== Lama4 (Laminin subunit alpha-4), Mus musculus ==

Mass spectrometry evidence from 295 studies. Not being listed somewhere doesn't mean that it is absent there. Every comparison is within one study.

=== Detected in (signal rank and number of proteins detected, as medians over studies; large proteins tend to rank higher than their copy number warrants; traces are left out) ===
* peripheral nerve [rank 56 of 2900 (1 study)]
* visceral adipose tissue [rank 170 of 6300 (2 studies, 120 to 220)]
* sciatic nerve [rank 170 of 5500 (6 studies, 35 to 220)]
* subcutaneous adipose tissue [rank 190 of 6200 (2 studies, 140 to 240)]
* epididymal white adipose tissue [rank 220 of 4800 (5 studies, 110 to 1100)]
* cerebral microvessels [rank 170 of 2300 (1 study)]
* gonadal adipose tissue [rank 320 of 6400 (1 study)]
* gonadal white adipose tissue [rank 150 of 1000 (1 study)]
* nucleus pulposus [rank 310 of 4300 (1 study)]
* middle cerebral artery [rank 170 of 1100 (1 study)]
* subcutaneous white adipose tissue [rank 440 of 6100 (3 studies, 410 to 910)]
* cardiac outflow tract [rank 460 of 6200 (1 study)]
* lung fibroblasts [rank 490 of 7100 (1 study)]
* intestinal smooth muscle [rank 190 of 960 (1 study)]
* dorsal root ganglion [rank 560 of 7900 (3 studies, 420 to 960)]
* diaphragm [rank 510 of 6100 (1 study)]
* lung tumor [rank 490 of 5500 (1 study)]
* aorta [rank 400 of 3600 (5 studies, 140 to 970)]
* adipose tissue [rank 540 of 6500 (1 study)]
* thoracic aorta [rank 450 of 4400 (2 studies, 400 to 500)]
* back skin dermis [rank 300 of 1900 (1 study)]
* lung [rank 550 of 5000 (21 studies, middle half 320 to 1200)]
* brown adipose tissue [rank 540 of 4300 (11 studies, middle half 440 to 840)]
* small mesenteric artery [rank 270 of 1100 (1 study)]
* superior mesenteric artery [rank 420 of 2400 (1 study)]
* muscle [rank 530 of 3500 (2 studies, 490 to 570)]
* tendon [rank 490 of 3000 (2 studies, 370 to 610)]
* gonadal white adipocytes [rank 820 of 7600 (1 study)]
* aortic root [rank 480 of 2400 (1 study)]
* cecum [rank 640 of 4200 (1 study)]
* heart [rank 600 of 3500 (32 studies, middle half 410 to 1100)]
* heart left ventricle [rank 560 of 2900 (7 studies, 300 to 1000)]
* stomach [rank 930 of 7700 (3 studies, 840 to 1500)]
* kidney glomerulus [rank 1000 of 8800 (1 study)]
* flexor digitorum brevis muscle [rank 480 of 1700 (1 study)]
* mammary xenograft tumor (Homo sapiens with Mus musculus) [rank 1200 of 8100 (1 study)]
* cardiomyocytes [rank 980 of 5800 (2 studies, 500 to 1500)]
* colon (Mus musculus with Citrobacter rodentium) [rank 900 of 4700 (1 study)]
* back skin [rank 790 of 3600 (1 study)]
* jejunum [rank 980 of 5400 (3 studies, 970 to 1200)]
* colon [rank 790 of 3300 (12 studies, middle half 700 to 1200)]
* glomerulus [rank 1100 of 6200 (4 studies, 670 to 1600)]
* skeletal muscle [rank 870 of 3600 (13 studies, middle half 670 to 1100)]
* ear dermis [rank 650 of 2000 (1 study)]
* left ventricle [rank 1000 of 4700 (6 studies, 510 to 1200)]
* muscle-tendon junction [rank 880 of 3400 (1 study)]
* glomeruli [rank 1500 of 9700 (1 study)]
* right ventricle [rank 1100 of 4800 (4 studies, 920 to 1100)]
* cerebrospinal fluid [rank 670 of 1900 (4 studies, 430 to 720)]
* large intestine [rank 1300 of 7300 (1 study)]
* ovary [rank 1300 of 6900 (2 studies, 650 to 2000)]
* right atrium [rank 1200 of 5500 (2 studies, 780 to 1600)]
* extensor digitorum longus muscle [rank 950 of 3400 (2 studies, 740 to 1200)]
* forepaw [rank 990 of 3500 (1 study)]
* paw skin [rank 1400 of 6900 (2 studies, 1400 to 1500)]
* submandibular gland [rank 1100 of 3900 (1 study)]
* ileum [rank 1100 of 3800 (2 studies, 390 to 1800)]
* intestine [rank 1400 of 6000 (4 studies, 760 to 1800)]
* aortic arch [rank 780 of 1900 (2 studies, 740 to 830)]
* heart infarct border zone [rank 970 of 2900 (1 study)]
* skeletal muscle fibers [rank 580 of 1000 (2 studies, 390 to 770)]
* pancreas [rank 1600 of 7000 (3 studies, 910 to 1800)]
* left atrium [rank 1400 of 5300 (2 studies, 1000 to 1700)]
* soleus muscle [rank 1200 of 4200 (7 studies, 620 to 1600)]
* neuroblastoma tumor [rank 1700 of 8200 (2 studies, 1700 to 1800)]
* intestinal crypt (Paneth cell-enriched) [rank 610 of 1000 (1 study)]
* sublingual gland [rank 1200 of 3900 (1 study)]
* cecal submucosal edema [rank 890 of 2100 (1 study)]
* cancer-associated fibroblasts [rank 1500 of 5500 (1 study)]
* ileum (Mus musculus with Schistosoma mansoni) [rank 690 of 1100 (1 study)]
* intestinal villus [rank 680 of 1000 (1 study)]
* proximal colon [rank 1700 of 5900 (1 study)]
* lacrimal gland [rank 860 of 1500 (1 study)]
* triceps brachii muscle [rank 1100 of 2000 (1 study)]
* skin [rank 1200 of 2700 (3 studies, 220 to 1600)]
* distal colon [rank 1800 of 6000 (1 study)]
* embryo head [rank 2100 of 7400 (1 study)]
* small intestine [rank 2000 of 6000 (2 studies)]
* cochlea [rank 1000 of 1500 (1 study)]
* circle of Willis [rank 1700 of 4000 (1 study)]
* gastrocnemius muscle [rank 1600 of 3400 (5 studies, 950 to 1900)]
* skin fibroblasts [rank 2000 of 5400 (1 study)]
* urine [rank 1300 of 2000 (1 study)]
* liver endothelial cells [rank 1800 of 4100 (1 study)]
* tibialis anterior muscle [rank 1300 of 2000 (3 studies, 1200 to 1300)]
* lung adenocarcinoma cells [rank 2300 of 5500 (1 study)]
* liver sinusoidal endothelial cells [rank 2500 of 6500 (1 study)]
* cortical GFP-negative cells [rank 2200 of 4700 (1 study)]
* quadriceps muscle [rank 1800 of 3100 (3 studies, 1100 to 2000)]
* thymus [rank 3000 of 7900 (2 studies, 2500 to 3400)]
* cerebral cortex [rank 2700 of 6500 (4 studies, 1300 to 4600)]
* prostate [rank 1900 of 3100 (2 studies, 1700 to 2000)]
* kidney [rank 2600 of 5900 (13 studies, middle half 1500 to 2900)]
* striatum [rank 3000 of 7700 (2 studies, 2200 to 3800)]
* spleen [rank 3000 of 7000 (6 studies, 1200 to 4300)]
* Neuro-2a cells [rank 2700 of 5500 (2 studies, 1300 to 4100)]
* liver [rank 3000 of 6400 (19 studies, middle half 2400 to 4500)]
* thalamus [rank 3600 of 8800 (1 study)]
* neocortex [rank 2700 of 5100 (1 study)]
* embryonic fibroblasts [rank 3100 of 6400 (4 studies, 2500 to 5000)]
* kidney tubules [rank 3100 of 6100 (2 studies, 2900 to 3400)]
* olfactory bulb [rank 2900 of 5200 (2 studies, 1800 to 4000)]
* pericytes [rank 2900 of 5000 (1 study)]
* brain [rank 3300 of 6000 (18 studies, middle half 2800 to 3800)]
* hypothalamus [rank 3400 of 6200 (2 studies, 3300 to 3600)]
* cerebellum [rank 3600 of 6600 (5 studies, 1400 to 3800)]
* bone marrow [rank 4000 of 7600 (2 studies, 2600 to 5400)]
* fibroblasts [rank 4100 of 7900 (1 study)]
* hippocampus [rank 3700 of 6500 (7 studies, 2600 to 5100)]
* B16-F10 cells [rank 4000 of 7400 (1 study)]
* prefrontal cortex [rank 3800 of 6400 (1 study)]
* blood myeloid cells [rank 3900 of 6000 (1 study)]
* testis [rank 4300 of 7200 (3 studies, 3400 to 5400)]
* intestinal epithelial cells [rank 4400 of 7300 (1 study)]
* somites [rank 5200 of 7500 (1 study)]

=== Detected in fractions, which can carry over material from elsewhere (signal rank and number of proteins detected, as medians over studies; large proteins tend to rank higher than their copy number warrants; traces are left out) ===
* MC3T3-E1 osteoblasts, extracellular vesicles [rank 10 of 650 (1 study)]
* urinary bladder, integral membranes [rank 73 of 1800 (1 study)]
* gonadal white adipocytes, culture medium [rank 210 of 6900 (1 study)]
* adipocytes, extracellular vesicles [rank 110 of 1800 (1 study)]
* 3T3-J2 fibroblasts, culture medium [rank 94 of 1100 (1 study)]
* brain endothelial cells, culture medium [rank 140 of 2000 (1 study)]
* prostate dorsolateral lobe, extracellular matrix [rank 140 of 1200 (1 study)]
* heart, membranes [rank 290 of 4900 (1 study)]
* dermal fibroblasts, culture medium [rank 180 of 1200 (2 studies, 83 to 280)]
* SCLC cells, extracellular vesicles [rank 260 of 2300 (1 study)]
* cancer-associated fibroblasts, culture medium [rank 330 of 3400 (1 study)]
* lung, nuclear extract [rank 500 of 7400 (1 study)]
* placenta, extracellular vesicles [rank 240 of 1200 (1 study)]
* lung, integral membranes [rank 320 of 2200 (1 study)]
* lung, insoluble fraction [rank 310 of 2000 (1 study)]
* fibroblasts, culture medium [rank 310 of 1900 (2 studies, 280 to 340)]
* brain endothelial cells, extracellular vesicles [rank 500 of 4900 (1 study)]
* heart, decellularized extracellular matrix [rank 380 of 2600 (1 study)]
* Engelbreth-Holm-Swarm sarcoma, extracellular matrix [rank 320 of 1600 (1 study)]
* tail tendon, soluble fraction [rank 450 of 2600 (1 study)]
* heart left ventricle, soluble fraction [rank 560 of 3800 (1 study)]
* pancreas, extracellular matrix-enriched fraction [rank 360 of 1200 (1 study)]
* spinal cord, insoluble fraction [rank 690 of 3800 (1 study)]
* dermal microvascular endothelial cells, extracellular vesicles [rank 670 of 3300 (1 study)]
* brain microvessels, microvascular fragments [rank 1100 of 9100 (1 study)]
* astrocytes, culture medium [rank 720 of 3400 (1 study)]
* pancreas, soluble fraction [rank 880 of 4000 (1 study)]
* brown adipose tissue, mitochondria [rank 930 of 4300 (1 study)]
* cerebral cortex, synaptoneurosomes [rank 2200 of 8600 (1 study)]

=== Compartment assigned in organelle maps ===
* cytoplasm (UniProt gives secreted and extracellular space) [liver]

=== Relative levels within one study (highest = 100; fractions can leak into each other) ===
* intestinal smooth muscle 100, intestinal crypt (Paneth cell-enriched) 27, intestinal villus 18
* lung 100
* tendon 100, muscle-tendon junction 54, skeletal muscle 45
* kidney 100, brain 61, liver 52
* gonadal adipose tissue 100, subcutaneous white adipose tissue 70, lung 32, heart 27, down to brain 5
* sciatic nerve 100, dorsal root ganglion 40, paw skin 11, dorsal spinal cord 2
* fractions of neural stem cells: nucleus 100, whole 34, cytosol 27

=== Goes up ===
* conditioned medium of lethally irradiated mouse 3T3-J2 fibroblast feeder cells; low-quality vs standard-quality feeder layer, medium at 6 h: 2-fold (n=3)
* conditioned medium of lethally irradiated mouse 3T3-J2 fibroblast feeder cells; low-quality vs standard-quality feeder layer, medium at 16 h: 3.2-fold (n=3)
* secreted proteins in concentrated culture supernatant of mouse 9091 pancreatic cancer cells; trametinib plus nintedanib (3 days) vs untreated: 3.9-fold (n=3)
* secreted proteins in concentrated culture supernatant of mouse 9091 pancreatic cancer cells; trametinib plus nintedanib (7 days) vs untreated: 9.7-fold (n=3)
* membrane fraction of bone marrow cells from INR leukemic mice co-cultured with bone marrow endothelial cells; Compound 27 Elovl1 inhibitor (7 days) vs vehicle: 1.6-fold (n=3)
* distal colon of mice; treated vs untreated: 1.6-fold (n=8)
* mouse embryonic fibroblasts and early iPSC colonies during reprogramming with Yamanaka factors; CYLD-deficient vs wild-type, day 3 of reprogramming: 1.8-fold (n=3)
* mouse embryonic fibroblasts and early iPSC colonies during reprogramming with Yamanaka factors; CYLD-deficient vs wild-type, day 4 of reprogramming: 1.8-fold (n=3)
* inguinal white adipose tissue of adult male C57BL/6J mice; high-fat diet-induced obesity vs chow-fed control: 1.7-fold (n=5)
* livers of adult female mice after 24 h fasting; hepatocyte Tsc1 knockout with RagA GTP vs wild type: 1.4-fold (n=4)
* oocytes isolated from mouse ovaries; postnatal day 5 vs day 2: 27-fold (n=6)
* oocytes isolated from mouse ovaries; postnatal day 10 vs day 5: 1.7-fold (n=6)

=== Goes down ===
* aorta arch of adult male Ldlr-/- mice; high-fat diet vs normal chow diet: 1.7-fold (n=5)
* aorta segments of adult male Ldlr-/- mice; angiotensin II infusion vs saline: 1.8-fold (n=48)
* aorta of Ldlr-deficient mice; high-fat diet vs regular chow diet, 6 months: 1.8-fold (n=4)
* whole aorta of Srf-floxed mice treated with tamoxifen; smooth muscle Srf knockout vs Cre-negative control: 1.8-fold (n=6)
* small extracellular vesicles from mouse brain endothelial cells; 1 µM angiotensin II vs control: 1.8-fold (n=3)
* cerebrospinal fluid of mice; 18 months vs 3 months of age, A30P transgenic: 1.7-fold (n=6)
* decellularized extracellular matrix of colon from mice; DSS colitis day 80 vs healthy: 1.9-fold (n=5)
* mouse embryonic fibroblasts with wild-type eIF2α (S/S); 200 nM halofuginone (5 h) vs untreated, in eIF2α S/S cells: 3.1-fold (n=2)
* epididymal visceral white adipose tissue of mice; 8 weeks high-fat diet vs 8 weeks regular chow: 2.2-fold (n=5)
* epididymal visceral white adipose tissue of mice; 4 weeks high-fat diet then 4 weeks chow vs 8 weeks regular chow: 3.3-fold (n=5)
* medium conditioned for 24 h by gonadal white adipose tissue adipocytes from high-fat-diet-fed mice; medium from Atg7 knockout adipocytes vs medium from wild type adipocytes, both on high-fat diet: 3.8-fold (n=4)
* intestinal epithelial cells isolated from the colon of mice; wild-type Citrobacter rodentium infection vs uninfected: 1.6-fold (n=2)
* kidney of C57BL/6J mice; 4 weeks vs 1 week of age: 2.1-fold (n=10)
* cultured NG2-positive pericytes from mouse skin; siRNA knockdown vs negative control siRNA: 1.5-fold (n=3)
* subcutaneous white adipose tissue of male C57BL/6J mice; cold (5 °C) vs thermoneutral (30 °C), 3 weeks: 1.9-fold (n=5)
* visceral white adipose tissue of adult male C57BL/6 mice; high-fat diet vs control diet: 1.9-fold (n=6)

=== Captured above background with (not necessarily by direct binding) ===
* biotin-labeled proteins enriched from mouse cerebellum after in vivo photo-proximity labeling with GRID2 nanobody Nb381-DBF and labeling reagent 3 (Hyd-PEG4-dBt); light irradiation (100 mA) vs no light: 2-fold (n=2)

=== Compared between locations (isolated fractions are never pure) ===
* Mus musculus; brain capillary fraction vs whole brain lysate: 15-fold higher (n=4)
* Mus musculus; dorsal spinal cord vs dorsal root ganglia: 16-fold lower (n=6)
* laser-capture microdissected regions of mouse small intestine; crypt region (Paneth cell-enriched) vs smooth muscle: 3.5-fold lower (n=3)
* Mus musculus; kidney vs brain: 1.6-fold higher (n=2)
* Mus musculus nuclear extract; kidney vs liver, ZT4: 3-fold higher (n=3)
* Mus musculus nuclear extract; kidney vs liver, ZT7: 4.2-fold higher (n=3)
* Mus musculus nuclear extract; kidney vs liver, ZT10: 1.6-fold higher (n=3)
* Mus musculus; lung vs kidney: quantified only in lung (n=3)
* Mus musculus nuclear extract; lung vs liver, ZT7: 20-fold higher (n=3)
* Mus musculus nuclear extract; lung vs liver, ZT10: 50-fold higher (n=3)
* mouse neural stem cells; nucleus vs whole cell input: 2.9-fold higher (n=4)
* mouse neural stem cells; nucleus vs cytosol: 3.7-fold higher (n=4)
* Mus musculus; epithelial cell-enriched fraction vs whole jejunum tissue: 2.8-fold lower (n=9)
* soleus muscle of mice, dissected into parts; tendon vs central muscle: 2-fold higher (n=4)